# TMEM243 Transmembrane protein 243 in Homo sapiens

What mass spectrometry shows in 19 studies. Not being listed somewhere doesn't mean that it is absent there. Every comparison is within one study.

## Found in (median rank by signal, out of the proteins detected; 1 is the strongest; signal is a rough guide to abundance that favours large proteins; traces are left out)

- lung tumor; #4000 of 6600 (2 studies, 3500 to 4400)
- CD4+ T cells; #4900 of 7700 (2 studies)
- valve interstitial cells; #4900 of 7600 (1 study)
- PSN1 cells; #5400 of 8900 (1 study)
- iPSC-derived macrophages; #5800 of 9100 (1 study)
- HT-29 cells; #6300 of 9400 (2 studies, 6200 to 6400)

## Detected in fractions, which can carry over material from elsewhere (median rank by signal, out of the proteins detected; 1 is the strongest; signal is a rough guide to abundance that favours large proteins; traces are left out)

- SK-N-AS cells, plasma membrane; #760 of 4400 (1 study)
- NB-EBC1 cells, plasma membrane; #1000 of 5000 (1 study)

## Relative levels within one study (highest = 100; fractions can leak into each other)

- MCF7 cells 100, LCC2 cells 84, HCC70 cells 83, SK-BR-3 cells 78, down to HCC1937 cells 50
- 380 cells 100, COG-LL-355h cells 89, COG-LL-356h cells 64, Kasumi-2 cells 61, down to KARPAS-45 cells 15

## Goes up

- SDHA knockout vs control [human HEK293 cells]: 1.7× (n=3)
- Torin2 (24 h) vs DMSO [human HMC3 microglial cells]: 3.3× (n=3)
- Inflachromene (5 days) vs untreated [proliferative early-passage human IMR90 lung fibroblasts]: 2.5× (n=3)
- temozolomide for 6 days vs untreated [human U251 glioblastoma cells under continuous temozolomide treatment]: 1.9× (n=5)

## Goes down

- 10 mM FAC with copper vs 10 mM FAC alone [human Huh7 hepatoma cells]: 1.7× (n=4)
- iPSC 201B7 vs parental dermal fibroblasts [human induced pluripotent stem cells 201B7 vs human dermal fibroblasts HDF1388 in culture]: quantified only in Fibroblasts (n=3)
- squamous cell carcinoma vs adenocarcinoma [early-stage non-small cell lung cancer tumours]: 1.5× (n=32)
- large cell carcinoma vs adenocarcinoma [early-stage non-small cell lung cancer tumours]: 1.4× (n=22)
- large cell neuroendocrine carcinoma vs adenocarcinoma [early-stage non-small cell lung cancer tumours]: 1.6× (n=10)

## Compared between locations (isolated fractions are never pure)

- membrane/organelle fraction vs cytosol, resting cells [Homo sapiens CD4+ T cells]: 2.2× higher (n=3)